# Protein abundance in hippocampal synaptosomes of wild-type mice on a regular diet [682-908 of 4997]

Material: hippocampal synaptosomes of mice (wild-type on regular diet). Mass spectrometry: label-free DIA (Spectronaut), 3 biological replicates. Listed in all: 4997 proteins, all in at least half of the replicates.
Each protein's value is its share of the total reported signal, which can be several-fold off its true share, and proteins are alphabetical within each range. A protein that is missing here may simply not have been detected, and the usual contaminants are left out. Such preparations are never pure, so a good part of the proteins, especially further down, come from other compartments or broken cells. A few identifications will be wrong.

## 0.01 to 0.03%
Aars1: known location: cytoplasm and nucleus; Abhd16a: known location: membrane; Ablim2: known location: cytoplasm; Acly: known location: cytoplasm and cytosol; Aco1: known location: cytoplasm and cytosol; Acot1: known location: cytoplasm and cytosol; Acsbg1: known location: cytoplasm and cytoplasmic vesicle; Acsl6: known location: mitochondrion and peroxisome; Adam23: known location: cell membrane and secreted.
Adss2: known location: cytoplasm and mitochondrion; Agap2: known location: cytoplasm and nucleus; Agk: known location: mitochondrion; Ahcyl2: known location: cytoplasm and microsome; Ajm1: known location: apical cell membrane and cell projection; Ak3: known location: mitochondrion; Ak5: known location: cytoplasm; Alb: known location: secreted; Alcam: known location: cell membrane and cell projection.
Anxa7; Ap3d1: known location: cytoplasm and Golgi; Apoe: known location: secreted and extracellular space; Apoo: known location: mitochondrion and endoplasmic reticulum; Arl6ip5: known location: endoplasmic reticulum and cell membrane; Arl8a: known location: late endosome membrane and lysosome; Atl1: known location: endoplasmic reticulum and Golgi; Bcan: known location: secreted and extracellular space; Bcat1: known location: cytoplasm.
Bpnt1; Brk1: known location: cytoplasm and cytoskeleton; Ca2: known location: cytoplasm and cell membrane; Cacnb4; Cacng3: known location: membrane; Calb2: known location: synapse and cell projection; Camkk2: known location: nucleus and cytoplasm; Cask: known location: nucleus and cytoplasm; Cbr3: known location: cytoplasm.
Ccdc177; Ccs: known location: cytoplasm; Cct8: known location: cytoplasm and cytoskeleton; Cdh13: known location: cell membrane and cytoplasm; Cdk5: known location: nucleus and cytoplasm; Chchd6: known location: mitochondrion; Clasp2: known location: cytoplasm and cytoskeleton; Cntn2: known location: cell membrane; Cops8: known location: cytoplasm and nucleus.
Coro1b: known location: cytoplasm and cytoskeleton; Coro2b: known location: cytoplasm and cytoskeleton; Crip2; Csnk2a1: known location: nucleus; Csnk2b: known location: nucleus; Cspg5: known location: cell membrane and synaptic cell membrane; Csrp1: known location: nucleus; Cyb5r3: known location: endoplasmic reticulum and mitochondrion; Dab2ip: known location: cytoplasm and cell membrane.
Dclk2: known location: cytoplasm and cytoskeleton; Dctn1: known location: cytoplasm and cytoskeleton; Dctn3: known location: cytoplasm and cytoskeleton; Ddt: known location: cytoplasm; Decr1: known location: mitochondrion; Denr: known location: cytoplasm; Dhrs1: known location: endoplasmic reticulum; Diras2: known location: cell membrane; Dlg3.
Dnpep: known location: cytoplasm; Dpp6: known location: cell membrane; Dync1i1: known location: cytoplasm and chromosome; Eef1a2: known location: endoplasmic reticulum; Eef1b; Ehd1: known location: recycling endosome membrane and early endosome membrane; Ehd3: known location: recycling endosome membrane and cell membrane; Eif4b; Eif4h: known location: cytoplasm and perinuclear region.
Epb41l1: known location: cytoplasm and cytoskeleton; Ephb1: known location: cell membrane and early endosome membrane; Etfdh: known location: mitochondrion; Exog: known location: mitochondrion; Fasn: known location: cytoplasm and melanosome; Fbxo21; Fbxo41; Fech: known location: mitochondrion; Flii: known location: nucleus and cytoplasm.
Fth1: known location: cytoplasm and cytoplasmic vesicle; Gad1; Gad2: known location: cytoplasm and cytosol; Gdap1l1; Gdpd1: known location: cytoplasm and membrane; Get3: known location: cytoplasm and endoplasmic reticulum; Git1: known location: cytoplasm and presynapse; Glod4: known location: mitochondrion; Gng13: known location: cell membrane.
Gng7: known location: cell membrane; Gpx4: known location: mitochondrion and cytoplasm; Grb2: known location: nucleus and cytoplasm; Grhpr; Grid2: known location: postsynaptic cell membrane; Gsta4: known location: cytoplasm; Gstm5: known location: cytoplasm; Gsto1: known location: cytoplasm and cytosol; Hibadh: known location: mitochondrion.
Homer3: known location: cytoplasm and postsynaptic density; Hspa12a: known location: cytoplasm and nucleus; Hycc2: known location: cytoplasm and cytosol; Inpp1; Ivd: known location: mitochondrion; Kcna1: known location: cell membrane and cell projection; Kcnd3: known location: cell membrane and sarcolemma; Kctd16: known location: presynaptic cell membrane and postsynaptic cell membrane; Kgd4: known location: mitochondrion.
Kiaa0513; Kif5c: known location: cytoplasm and cytoskeleton; Kpnb1: known location: cytoplasm and nucleus; L1cam: known location: cell membrane and cell projection; Lancl1: known location: cytoplasm and cell membrane; Lap3: known location: cytoplasm; Lrrc57: known location: membrane; Lrrc7: known location: cytoplasm and postsynaptic density; Lynx1: known location: cell membrane and cell projection.
Mapre2: known location: cytoplasm and cytoskeleton; Me3: known location: mitochondrion; Mras: known location: cell membrane; Mrpl12: known location: mitochondrion; Mtcl3: known location: membrane; Mterf2: known location: mitochondrion; Mthfd1l: known location: mitochondrion; Myh10: known location: cell projection and lamellipodium; Naxe: known location: mitochondrion and secreted.
Ncald; Ndrg4: known location: cytoplasm and cytosol; Nfs1: known location: mitochondrion; Nlgn2: known location: cell membrane and postsynaptic cell membrane; Nlgn3: known location: cell membrane and synapse; Nrcam: known location: cell membrane and cell projection; Nrxn1: known location: presynaptic cell membrane; Nsfl1c: known location: nucleus and Golgi; Nt5dc3.
Ntrk3: known location: membrane; Nudt10/Nudt11: known location: cytoplasm; Ociad1: known location: endosome; Ogt: known location: cytoplasm and nucleus; Or8a1: known location: cell membrane; Pabpc1: known location: cytoplasm and stress granule; Pacs1: known location: Golgi; Paics; Pcbp2: known location: nucleus and cytoplasm.
Pcca: known location: mitochondrion; Pccb: known location: mitochondrion; Pde2a: known location: cytoplasm and mitochondrion; Pdk3: known location: mitochondrion; Pgam5: known location: mitochondrion; Pgm1: known location: cytoplasm; Pgm2l1: known location: cytoplasm and cytosol; Pgp; Phactr1: known location: cytoplasm and synapse.
Phyhipl; Pip5k1c: known location: cell membrane and endomembrane system; Pitpna: known location: cytoplasm and nucleus; Pld3: known location: endoplasmic reticulum and lysosome; Plpbp; Ppfia2: known location: cytoplasm and cell surface; Ppid: known location: cytoplasm and nucleus; Ppm1h: known location: nucleus and cytoplasm; Ppp1ca: known location: cytoplasm and nucleus.
Ppp1r7: known location: nucleus; Ppp1r9b: known location: cytoplasm and cytoskeleton; Ppp2r5e: known location: cytoplasm; Ppp3r1: known location: cytoplasm and cytosol; Prrt1: known location: cell membrane and synapse; Psd3: known location: cell membrane and cell projection; Psma1: known location: cytoplasm and nucleus; Psma4: known location: cytoplasm and nucleus; Psma7: known location: cytoplasm and nucleus.
Psmb6: known location: cytoplasm and nucleus; Ptma: known location: nucleus; Ptprd: known location: membrane; Purb: known location: nucleus; Pygm; Qdpr; Rab1b: known location: cytoplasm and membrane; Rab3b: known location: cell membrane and Golgi; Rab5a: known location: cell membrane and early endosome membrane.
Rab6b: known location: Golgi and endoplasmic reticulum; Rad23b: known location: nucleus and cytoplasm; Rap2b: known location: recycling endosome membrane; Rapgef2: known location: cytoplasm and perinuclear region; Rapgef4: known location: cytoplasm and membrane; Rdh14; Rnmt: known location: nucleus; Rpl6: known location: cytoplasm and cytosol; Rpl8: known location: cytoplasm.
Rptor: known location: cytoplasm and lysosome; Rufy3: known location: cytoplasm and endomembrane system; S100a13: known location: cytoplasm and secreted; Sacm1l: known location: endoplasmic reticulum and Golgi; Scamp4: known location: membrane; Scn3a: known location: cell membrane and basal cell membrane; Sco2: known location: mitochondrion; Sh3gl1: known location: cytoplasm and early endosome membrane; Sh3gl3: known location: cytoplasm and early endosome membrane.
Skp1; Slc17a6: known location: cytoplasmic vesicle and secretory vesicle; Slc30a3: known location: cytoplasmic vesicle and secretory vesicle; Slc44a2: known location: cell membrane and mitochondrion; Slc4a10: known location: basolateral cell membrane and apical cell membrane; Snx3: known location: early endosome and cytoplasmic vesicle; Spr: known location: cytoplasm; Spta1: known location: cytoplasm and cytoskeleton; Src: known location: cell membrane and mitochondrion.
Stx12: known location: endosome membrane and Golgi; Stxbp5l: known location: cytoplasm and cell membrane; Tbc1d10b: known location: cytoplasm; Timm10: known location: mitochondrion; Timm50: known location: mitochondrion; Timm8a1: known location: mitochondrion; Tmod1: known location: cytoplasm and cytoskeleton; Tmsb4x: known location: cytoplasm and cytoskeleton; Tollip: known location: cytoplasm and endosome.
Ube2m; Ugp2: known location: cytoplasm; Unc13a: known location: cytoplasm and cell membrane; Uqcr10: known location: mitochondrion; Vcan: known location: secreted and extracellular space; Vps26b: known location: cytoplasm and membrane; Vps29: known location: cytoplasm and membrane; Wasf3: known location: cytoplasm and cytoskeleton; Wdr37: known location: cytoplasm and nucleus.
Wipf2: known location: cytoplasm and cytoskeleton; Wipf3: known location: cytoplasm.